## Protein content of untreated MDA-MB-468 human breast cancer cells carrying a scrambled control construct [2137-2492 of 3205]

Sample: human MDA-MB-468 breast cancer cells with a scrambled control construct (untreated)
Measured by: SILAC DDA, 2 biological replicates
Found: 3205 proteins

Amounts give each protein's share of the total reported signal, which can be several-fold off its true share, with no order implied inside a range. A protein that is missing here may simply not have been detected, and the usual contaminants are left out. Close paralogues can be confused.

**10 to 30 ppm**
AAMDC
ABCF3
ADD3
AFDN
AFG2A
ALDH16A1
ANLN
AP1M1
APOO
APPL1
AQR
ARF6
ARL6IP4
ARL8A
ASPSCR1
ATP13A1
ATP2B1
BCKDHA
BROX
BST2
BYSL
CAP2
CD2BP2
CHCHD6
CHLSN
CHRAC1
CKAP4
COG4
COMMD9
COX20
CPD
CPSF2
CPSF7
CTPS2
CTSH
DAD1
DDAH1
DDI2
DDX23
DHTKD1
DPM3
DUSP23
DUSP3
DYNC1LI1
EEFSEC
EIF1B
EIF2D
EIF4E2
EML2
ERGIC1
ERI3
EXOSC1
EXOSC7
EXOSC8
FAH
FAM136A
FARP1
FBXO2
FTO
FTSJ3
GALNT2
GATAD2A
GET4
GLRX5
GOLGB1
GOLT1B
GPD1L
GSDMD
GSTZ1
GTPBP4
HAX1
HEATR5B
HEBP1
HEBP2
HIBCH
HINT2
HIP1
HM13
HSD17B12
HTATIP2
HTT
IGF2R
IPO11
IRAK1
IRF3
ITGA3
IVNS1ABP
KIF4A
KLC1
KRI1
LSM1
MCU
MGP
MICU2
MMGT1
MPDU1
MRPL11
MRPL43
MRPL47
MRPL49
MRPS18B
MRPS23
MRPS5
MRPS9
MT-ND4
MTA3
MTDH
MTX2
MYADM
MYG1
NAA25
NACC1
NARS2
NAXD
NDUFB11
NDUFB5
NDUFB9
NELFB
NFKB2
NFS1
NIP7
NOB1
NOL11
NT5C
NUP35
NUP43
NUP54
NUP88
NXF1
OTULIN
OXSR1
PACSIN2
PCYT1A/PCYT1B
PCYT2
PDCD2L
PDP1
PFDN4
PGP
PLCB3
POLDIP3
PPIG
PPP1CC
PPP1R13L
PPP3CA
PRRC1
PSMB9
PSMF1
PTK7
PTPN2
PWP2
QRICH1
RAB13
RAB18
RAB21
RALB
RBM26
RFC2
RHOT2
RNF213
RNMT
ROCK2
RRAGA/RRAGB
RRAS2
RRP9
RSF1
SAFB2
SART3
SCD5
SDF2
SEC63
SEPTIN8
SLC1A3
SLC25A29
SLC35F6
SLC4A7
SMARCC1
SNAP23
SOAT1
SORT1
SPC24
SPDL1
STK10
STK3
TEX10
TIMM17B
TJP2
TMEM14C
TP53RK
TPRKB
TRIP11
TRIP12
TSC22D1
UAP1
UBE2C
UBE2S
UBE4A
UPF2
UPP1
UQCC2
UTP18
UTP4
VAC14
VIRMA
VMP1
VPS4A
WDR44
WRNIP1
YTHDF2
ZC3H18
ZFPL1
ZFR
ZW10

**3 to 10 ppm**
AASDHPPT
ABLIM1
ACAA1
ACYP2
ADA
AKAP8
AKR1C2
ALG5
ANKRD36C
ARHGAP29
ASPH
ATAD2
BAG3
BAIAP2
BDH1
BIRC6
BOLA2
BUB1B
CAV1
CCDC12
CCDC25
CDK4
CENPV
CFDP1
CFL2
CHMP1A
CHMP5
CNOT9
COA4
CT45A10/CT45A2/CT45A9/…
CTR9
CUL3
CUL4B
CUL5
DDX19B
DDX20
DRG2
DTD1
EHD4
EIF4EBP1
EMG1
ENOPH1
EPS15
ERLIN1
ETHE1
EXOSC5
FAM91A1
FAM98A
FLYWCH2
FN3KRP
FUCA1
GBF1
GEMIN4
GGPS1
GIPC2
GNA11/GNA14/GNAQ
GTF2F1
GUK1
HOOK1
HPCAL1/HPCA
HSDL1
IER3IP1
IFT25
ITGB5
JAGN1
LAMTOR2
LNPEP
MAK16
MIA3
MRPL55
MRPS21
MVB12A
MYLK
MYO1E
NDUFA11
NDUFC2/NDUFC2-KCTD14
NDUFS6
NDUFV3
NFKB1
NIFK
NOL3
NUBP2
NUP50
OGT
PALM2AKAP2
PATL1
PDE12
PGM2L1
PMM2
POLDIP2
PPP4C
PPP4R1
PPP6R1
PRP4K
PSME4
PTS
PUS7
PWP1
QTRT1
RABGGTB
RARRES1
RELCH
RGS10
RPL22L1
RPL7L1
RRP15
RRP1B
S100P
SCAF4
SCO1
SCRN2
SEC23IP
SEC24B
SENP3
SH3GLB1
SIGMAR1
SLC11A2
SLTM
SMARCA4
SNTB2
SPG7
SPTLC1
STT3B
STX4
SURF6
SYMPK
TACC3
TAP1
TBC1D9B
TBL2
TFCP2
TIMM8B
TMED1
TRIM33
TRNT1
TXLNG
UBE2A/UBE2B
USP15
UTP15
UTP3
VPS18
WASF2
WDR26
XRCC1